PHF1, SEC12-like protein 1, Arabidopsis thaliana

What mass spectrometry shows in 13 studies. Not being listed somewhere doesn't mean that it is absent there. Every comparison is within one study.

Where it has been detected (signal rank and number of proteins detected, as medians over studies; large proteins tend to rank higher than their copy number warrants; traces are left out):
- cultured cells; no. 1100 of 3100 (2 studies, 480 to 1700)
- cell suspension culture; no. 2100 of 4800 (1 study)
- mature pollen; no. 2000 of 3700 (1 study)
- root; no. 3400 of 7100 (4 studies, 2900 to 5500)
- seed; no. 4400 of 7800 (1 study)
- whole plant; no. 6000 of 10000 (1 study)

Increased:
- 150 mM NaCl for 2 days vs untreated, in Col-0 — seedlings of Arabidopsis thaliana Col-0 — quantified only in Col-0 salt (n=3)

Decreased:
- phosphate vs phosphate-starved — Arabidopsis thaliana suspension cell cultures — 2.3-fold (n=4)
- phosphate vs phosphite — Arabidopsis thaliana suspension cell cultures — 1.9-fold (n=4)
- 48 h phosphate resupply vs continued phosphate starvation — roots of Arabidopsis thaliana seedlings — 2.2-fold (n=4)
- Cvi-0 vs Col-0, imbibed seeds, polysomal fraction — seeds of Arabidopsis thaliana accession Cvi-0 vs seeds of Arabidopsis thaliana accession Col-0 — 2.9-fold (n=3)
- 48 h phosphate resupply vs continued phosphate starvation — shoots of Arabidopsis thaliana seedlings — 2.4-fold (n=4)
- carbon starvation vs control with carbon, in atg5 knockout — Arabidopsis thaliana plants — 2.5-fold (n=4)
- nitrogen starvation vs control with nitrogen, in atg7 knockout — Arabidopsis thaliana plants — 2.7-fold (n=4)